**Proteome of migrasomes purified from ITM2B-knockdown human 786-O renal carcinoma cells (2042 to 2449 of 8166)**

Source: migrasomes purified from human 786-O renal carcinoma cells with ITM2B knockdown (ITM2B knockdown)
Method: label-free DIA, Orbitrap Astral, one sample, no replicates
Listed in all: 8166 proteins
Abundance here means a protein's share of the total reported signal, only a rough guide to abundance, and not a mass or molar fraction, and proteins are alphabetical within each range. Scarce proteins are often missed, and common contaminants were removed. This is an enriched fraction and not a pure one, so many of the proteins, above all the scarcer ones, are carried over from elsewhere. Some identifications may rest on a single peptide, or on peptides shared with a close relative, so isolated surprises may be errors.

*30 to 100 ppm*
AAAS: usual location: nucleus and nuclear pore complex; AARSD1: usual location: cytoplasm; ACOT2: usual location: mitochondrion; ACOX3: usual location: peroxisome; ACTR10: usual location: cytoplasm and cytoskeleton; ADPRS: usual location: nucleus and cytoplasm; ADRM1: usual location: cytoplasm and nucleus; AHNAK2: usual location: nucleus; AK1: usual location: cytoplasm; ALDH1A1: usual location: cytoplasm and cytosol; ALDH4A1: usual location: mitochondrion; ALG2: usual location: endoplasmic reticulum; ANKFY1: usual location: cytoplasm and endosome membrane; ANKRD28: usual location: nucleus and nucleoplasm; AP3D1: usual location: cytoplasm and Golgi; API5: usual location: nucleus and cytoplasm; APOE: usual location: secreted and extracellular space; APOOL: usual location: mitochondrion; APRT: usual location: cytoplasm.
ARFGEF1: usual location: cytoplasm and perinuclear region; ARHGAP1: usual location: cytoplasm; ARHGAP21: usual location: Golgi and cell junction; ARHGEF16: usual location: cytoplasm; ARID4B: usual location: nucleus and cytoplasm; ARL2: usual location: mitochondrion and cytoplasm; ARL4C: usual location: cell projection and filopodium; ARMT1; ASMTL; ATP6V1B2: usual location: apical cell membrane and melanosome; ATRN: usual location: cell membrane and secreted; B4GALT1: usual location: Golgi and cell membrane; BAX: usual location: mitochondrion and cytoplasm; BCL2L12; BRI3BP: usual location: mitochondrion; BST2: usual location: Golgi and cell membrane; BTF3: usual location: cytoplasm and nucleus; BTF3L4; BUB1B: usual location: cytoplasm and nucleus.
C11orf68; C3: usual location: secreted and cell surface; CA12: usual location: membrane and cell membrane; CADM1: usual location: cell membrane and synapse; CAP2: usual location: cell membrane; CAPN5; CARM1: usual location: nucleus and cytoplasm; CASP8: usual location: cytoplasm and nucleus; CBR3: usual location: cytoplasm; CBX3: usual location: nucleus; CCDC43; CCDC51: usual location: mitochondrion; CCNYL1: usual location: cell membrane; CD2AP: usual location: cytoplasm and cytoskeleton; CD55: usual location: cell membrane and secreted; CDIPT: usual location: endoplasmic reticulum and cell membrane; CDK11B: usual location: cytoplasm and nucleus; CDK5RAP3: usual location: endoplasmic reticulum and cytoplasm; CDK7: usual location: nucleus and cytoplasm.
CDKN2C; CEP55: usual location: cytoplasm and cytoskeleton; CEPT1: usual location: endoplasmic reticulum and nucleus; CERS6: usual location: endoplasmic reticulum; CFAP418: usual location: cytoplasm and photoreceptor inner segment; CHMP5: usual location: cytoplasm and cytosol; CIT: usual location: cytoplasm; CKAP5: usual location: cytoplasm and cytoskeleton; CLCN7: usual location: lysosome; CNOT9: usual location: nucleus and cytoplasm; CNPY3: usual location: endoplasmic reticulum; COG7: usual location: Golgi; COMMD5: usual location: cytoplasm and nucleus; COQ10B: usual location: mitochondrion; CORO1B: usual location: cytoplasm and cytoskeleton; COX19: usual location: cytoplasm and cytosol; COX7B: usual location: mitochondrion; CPS1: usual location: mitochondrion and nucleus; CPSF6: usual location: nucleus and nucleoplasm.
CPT2: usual location: mitochondrion; CRIP2; CRYBG3; CSNK1A1: usual location: cytoplasm and cytoskeleton; CUL2: usual location: nucleus; CUL3: usual location: nucleus and Golgi; CYBC1: usual location: endoplasmic reticulum; DBR1: usual location: nucleus; DCK: usual location: nucleus; DHODH: usual location: mitochondrion; DHPS; DLGAP5: usual location: nucleus and cytoplasm; DNAJC11: usual location: mitochondrion; DNAJC19: usual location: mitochondrion; DNAJC21: usual location: cytoplasm and nucleus; DNAJC5: usual location: cytoplasm and cytosol; DNAJC8: usual location: nucleus; DNM1L: usual location: cytoplasm and cytosol; DOCK10: usual location: nucleus and cytoplasm.
DPP3: usual location: cytoplasm and cytosol; DPYD: usual location: cytoplasm; DRG2: usual location: nucleus and cytoplasm; EDC3: usual location: cytoplasm and p-body; EIF2AK2: usual location: cytoplasm and nucleus; EIF2B5: usual location: cytoplasm and cytosol; EIF4B; ELOVL1: usual location: endoplasmic reticulum; ELP6: usual location: cytoplasm and nucleus; EMC6: usual location: endoplasmic reticulum; EMD: usual location: nucleus; ENO2: usual location: cytoplasm and cell membrane; ENOPH1: usual location: cytoplasm and nucleus; ENPP1: usual location: cell membrane and basolateral cell membrane; ERAL1: usual location: mitochondrion; ESYT2: usual location: cell membrane and endoplasmic reticulum; ETHE1: usual location: cytoplasm and nucleus; EXOC2: usual location: midbody and midbody ring; EXOC7: usual location: cytoplasm and cytosol.
FAM91A1: usual location: Golgi and cytoplasmic vesicle; FANCI: usual location: nucleus and cytoplasm; FARP1: usual location: cell membrane and synapse; FASTKD5: usual location: mitochondrion; FBXL6; FERMT2: usual location: cytoplasm and cell cortex; FUS: usual location: nucleus; GFUS; GLB1: usual location: lysosome and cytoplasm; GLIPR2: usual location: Golgi; GMFB; GMIP; GNPAT: usual location: peroxisome; GOLGB1: usual location: Golgi; GOLM1: usual location: Golgi; GPAT3: usual location: endoplasmic reticulum; GPCPD1: usual location: cytoplasm and cytosol; GPRC5A: usual location: cell membrane and cytoplasmic vesicle membrane; GRN: usual location: secreted and lysosome.
GSTZ1: usual location: cytoplasm; GTPBP10: usual location: nucleus and nucleolus; GTPBP8; H6PD: usual location: endoplasmic reticulum; HAUS3: usual location: cytoplasm and cytoskeleton; HAUS7: usual location: cytoplasm and cytoskeleton; HDLBP: usual location: cytoplasm and nucleus; HEXA: usual location: lysosome; HEXB: usual location: lysosome and cytoplasmic vesicle; HIBCH: usual location: mitochondrion; HK2: usual location: mitochondrion and cytoplasm; HSPA13: usual location: microsome and endoplasmic reticulum; HSPA14: usual location: cytoplasm and cytosol; HSPA2: usual location: cytoplasm and cytoskeleton; HUWE1: usual location: cytoplasm and nucleus; IDI1: usual location: peroxisome; IFIT1: usual location: cytoplasm; IFIT3: usual location: cytoplasm and mitochondrion; IGBP1: usual location: cytoplasm.
IL17RA: usual location: cell membrane and secreted; INF2: usual location: cytoplasm and perinuclear region; INSR: usual location: cell membrane and late endosome; INTS2: usual location: nucleus and cytoplasm; ISG15: usual location: cytoplasm and secreted; ITGA6: usual location: cell membrane; ITPKA: usual location: cytoplasm and cytoskeleton; ITPR3: usual location: endoplasmic reticulum and cytoplasmic vesicle; ITPRID2: usual location: cytoplasm; JAM2: usual location: cell membrane and cell junction; JPT2: usual location: cytoplasm and nucleus; KBTBD2; KDELR3: usual location: endoplasmic reticulum and Golgi; KIF15: usual location: cytoplasm and cytoskeleton; KIF21A: usual location: cytoplasm and cytoskeleton; KLC1: usual location: cell projection and growth cone; KPNA6; LAMB2: usual location: secreted and extracellular space; LAMB3: usual location: secreted and extracellular space.
LITAF: usual location: cytoplasm and nucleus; LMAN2L: usual location: endoplasmic reticulum and Golgi; LOXL2: usual location: secreted and extracellular space; LSG1: usual location: cytoplasm and endoplasmic reticulum; LSM4: usual location: nucleus; LSM7: usual location: nucleus; LSR: usual location: cell membrane and cell junction; LSS: usual location: endoplasmic reticulum; LTA4H: usual location: cytoplasm; LZTS1: usual location: cytoplasm and cell membrane; MAL2: usual location: cell membrane and apical cell membrane; MALT1: usual location: cytoplasm and perinuclear region; MAP1LC3B2/MAP1LC3B: usual location: cytoplasmic vesicle and autophagosome membrane; MARVELD1: usual location: cell membrane and cytoplasm; MCAM: usual location: membrane; MCAT: usual location: mitochondrion; MCM4: usual location: nucleus and chromosome; MCM7: usual location: nucleus and chromosome; MCUB: usual location: mitochondrion.
MECR: usual location: mitochondrion and cytoplasm; MED23: usual location: nucleus; MELTF: usual location: cell membrane; MGAT5: usual location: Golgi and secreted; MGME1: usual location: mitochondrion; MICAL2: usual location: nucleus and cytoplasm; MICAL3: usual location: cytoplasm and cell cortex; MOV10: usual location: cytoplasm and p-body; MPP1: usual location: cell membrane and cell projection; MRPL21: usual location: mitochondrion; MRPL42: usual location: mitochondrion; MRPS18A: usual location: mitochondrion; MRPS24: usual location: mitochondrion; MT-ND6: usual location: mitochondrion; MTFP1: usual location: mitochondrion; MYCBP: usual location: cytoplasm and nucleus; MYG1: usual location: nucleus and nucleoplasm; MYLK: usual location: cytoplasm and cell projection; MYO1D: usual location: cytoplasm and perikaryon.
MYO3B: usual location: cytoplasm and cytoskeleton; NAPG: usual location: membrane and Golgi; NARS2: usual location: mitochondrion; NASP: usual location: cytoplasm and nucleus; NAV1: usual location: cytoplasm and cytoskeleton; NBAS: usual location: cytoplasm and endoplasmic reticulum; NCSTN: usual location: membrane and cytoplasmic vesicle membrane; NDUFA6: usual location: mitochondrion; NDUFA9: usual location: mitochondrion; NDUFAF2: usual location: mitochondrion; NDUFB11: usual location: mitochondrion; NDUFB7: usual location: mitochondrion; NDUFV1: usual location: mitochondrion; NECTIN2: usual location: cell membrane; NFS1: usual location: mitochondrion and cytoplasm; NIF3L1: usual location: cytoplasm and nucleus; NIPA1: usual location: cell membrane and early endosome; NMT1: usual location: cytoplasm and cytosol; NOP2: usual location: nucleus and nucleolus.
NQO2: usual location: cytoplasm; NRAS: usual location: cell membrane and Golgi; NSF: usual location: cytoplasm; NT5C: usual location: cytoplasm; NT5DC1; NUDT19: usual location: peroxisome; NUMA1: usual location: nucleus and nucleoplasm; NXN: usual location: cytoplasm and cytosol; OAS3: usual location: cytoplasm and nucleus; OGFR: usual location: cytoplasm and nucleus; P3H2: usual location: endoplasmic reticulum and sarcoplasmic reticulum; PAFAH1B3: usual location: cytoplasm; PARP4: usual location: cytoplasm and nucleus; PBDC1; PDLIM5: usual location: postsynaptic density and presynapse; PDPR: usual location: mitochondrion; PDZD11: usual location: secreted and cytoplasm; PDZK1: usual location: membrane and cell membrane; PEA15: usual location: cytoplasm.
PELP1: usual location: nucleus and nucleolus; PFAS: usual location: cytoplasm; PFDN4: usual location: nucleus and cytoplasm; PFKM: usual location: cytoplasm; PHKA2: usual location: cell membrane; PI4KA: usual location: cytoplasm and cell membrane; PICALM: usual location: cell membrane and membrane; PKD2: usual location: cell projection and cilium membrane; PLK1: usual location: nucleus and chromosome; POLR2D: usual location: nucleus; PPIH: usual location: nucleus and cytoplasm; PPP1R18: usual location: cytoplasm and cytoskeleton; PPP2R5D: usual location: cytoplasm and nucleus; PPP3R1: usual location: cytoplasm and cytosol; PPP5C: usual location: nucleus and cytoplasm; PPTC7: usual location: mitochondrion; PQBP1: usual location: nucleus and cytoplasmic granule; PRPSAP1; PSMF1: usual location: cytoplasm and endoplasmic reticulum.
PSMG1: usual location: cytoplasm and endoplasmic reticulum; PTAR1; PTGR1: usual location: cytoplasm; PTPA: usual location: cytoplasm and nucleus; PTPN9: usual location: cytoplasm; PTPRB: usual location: membrane; PUS1: usual location: mitochondrion and nucleus; PYCR3: usual location: cytoplasm; PYGM; RAB12: usual location: recycling endosome membrane and lysosome; RAB23: usual location: cell membrane and cytoplasm; RALY: usual location: nucleus; RAP2B: usual location: recycling endosome membrane; RBBP4: usual location: nucleus and chromosome; RCC1L: usual location: mitochondrion; REEP3: usual location: endoplasmic reticulum; RELA: usual location: nucleus and cytoplasm; REPIN1: usual location: nucleus and cytoplasm; RETREG3: usual location: endoplasmic reticulum.
RFC4: usual location: nucleus; RFC5: usual location: nucleus; RFT1: usual location: endoplasmic reticulum; RIC8A: usual location: cytoplasm and cell cortex; RNF167: usual location: lysosome and endosome membrane; RO60: usual location: cytoplasm; ROR1: usual location: membrane and cell projection; RPL19: usual location: cytoplasm; RPL27: usual location: cytoplasm and cytosol; RPL37A: usual location: cytoplasm; RRBP1: usual location: endoplasmic reticulum; RRP12: usual location: nucleus and nucleolus; RTCA: usual location: nucleus and nucleoplasm; SACS: usual location: cytoplasm; SARS2: usual location: mitochondrion; SART1: usual location: nucleus; SCAMP2: usual location: Golgi and recycling endosome membrane; SCARB1: usual location: cell membrane and membrane; SCCPDH.
SDCBP: usual location: cell junction and focal adhesion; SDF2L1: usual location: endoplasmic reticulum; SEC23A: usual location: cytoplasmic vesicle and copii-coated vesicle membrane; SEC24C: usual location: cytoplasmic vesicle and copii-coated vesicle membrane; SEL1L: usual location: endoplasmic reticulum; SESN2: usual location: cytoplasm; SH3GLB1: usual location: cytoplasm and Golgi; SLC25A12: usual location: mitochondrion; SLC25A20: usual location: mitochondrion; SLC27A4: usual location: endoplasmic reticulum; SLC31A1: usual location: cell membrane and early endosome membrane; SLC33A1: usual location: endoplasmic reticulum; SLC35B4: usual location: endoplasmic reticulum; SLC35F2: usual location: membrane; SLC39A14: usual location: cell membrane and apical cell membrane; SLK: usual location: cytoplasm; SMAD3: usual location: cytoplasm and nucleus; SMARCC1: usual location: nucleus and cytoplasm; SMU1: usual location: cytoplasm and nucleus.
SNRNP70: usual location: nucleus and nucleoplasm; SNRPA: usual location: nucleus; SNRPB2: usual location: nucleus; SNU13: usual location: nucleus and nucleolus; SNX1: usual location: endosome membrane and Golgi; SNX3: usual location: early endosome and cytoplasmic vesicle; SORD: usual location: mitochondrion and cell projection; SRSF6: usual location: nucleus; ST7: usual location: membrane; STXBP5: usual location: cytoplasm and cell membrane; SUCLA2: usual location: mitochondrion; SUPT16H: usual location: nucleus and chromosome; SUPT5H: usual location: nucleus; SVIL: usual location: cell membrane and cytoplasm; SYMPK: usual location: cytoplasm and cytoskeleton; SYNM: usual location: cytoplasm and cytoskeleton; TAMM41: usual location: mitochondrion; TATDN1: usual location: nucleus; TBC1D23: usual location: Golgi and cytoplasmic vesicle.
TBC1D4: usual location: cytoplasm; TBC1D5: usual location: endosome membrane and cytoplasmic vesicle; TELO2: usual location: cytoplasm and membrane; TES: usual location: cytoplasm and cell junction; THADA; THOP1: usual location: cytoplasm; TIAL1: usual location: nucleus and cytoplasm; TIMM29: usual location: mitochondrion; TJP1: usual location: cell membrane and cell junction; TLN2: usual location: cytoplasm and cell junction; TMEM131: usual location: membrane; TMEM214: usual location: endoplasmic reticulum; TMEM245: usual location: membrane; TMEM43: usual location: endoplasmic reticulum and nucleus; TMPO: usual location: nucleus and chromosome; TMX4: usual location: nucleus and endoplasmic reticulum; TNPO3: usual location: nucleus and cytoplasm; TOMM34: usual location: cytoplasm and mitochondrion; TOP1: usual location: nucleus and nucleolus.
TOP2A: usual location: cytoplasm and nucleus; TOR1B: usual location: endoplasmic reticulum and nucleus; TPR: usual location: nucleus and nuclear pore complex; TRA2B: usual location: nucleus; TRAF7: usual location: cytoplasmic vesicle and cytoplasm; TRAM2: usual location: membrane; TRAPPC3: usual location: Golgi and endoplasmic reticulum; TRAPPC4: usual location: postsynaptic cell membrane and Golgi; TRAPPC6B: usual location: Golgi and endoplasmic reticulum; TRIM27: usual location: nucleus and cytoplasm; TRIO: usual location: cytoplasm and cell projection; TSNAX: usual location: cytoplasm and perinuclear region; TSPAN14: usual location: cell membrane; TSPAN3: usual location: membrane; TSPYL2: usual location: nucleus and cytoplasm; TTC5: usual location: nucleus and cytoplasm; TUSC3: usual location: endoplasmic reticulum; TXLNA; UAP1: usual location: cytoplasm and cytosol.
UBASH3B: usual location: cytoplasm and nucleus; UBE2G1; UBE2I: usual location: nucleus and cytoplasm; UBE2V2; UBE4A: usual location: cytoplasm; UBQLN2: usual location: cytoplasm and nucleus; UGGT2: usual location: endoplasmic reticulum; UNC45A: usual location: cytoplasm and perinuclear region; UPP1; URB2: usual location: nucleus and nucleolus; URI1: usual location: nucleus and cytoplasm; USP7: usual location: nucleus and cytoplasm; USP9X: usual location: cytoplasm and cytosol; UXS1: usual location: Golgi; VPS11: usual location: endosome and late endosome membrane; VPS29: usual location: cytoplasm and membrane; VWA8: usual location: mitochondrion and peroxisome; WASHC5: usual location: cytoplasm and cytosol; WDFY1: usual location: early endosome.
WLS: usual location: Golgi and cytoplasmic vesicle membrane; XPNPEP1: usual location: cytoplasm and cytosol; XPNPEP3: usual location: mitochondrion and cytoplasm; XPO5: usual location: nucleus and cytoplasm; XPO7: usual location: cytoplasm and nucleus; XPOT: usual location: nucleus and cytoplasm; YRDC: usual location: cytoplasm and mitochondrion; ZNF598: usual location: cytoplasm and cytosol; ZWINT: usual location: nucleus and chromosome.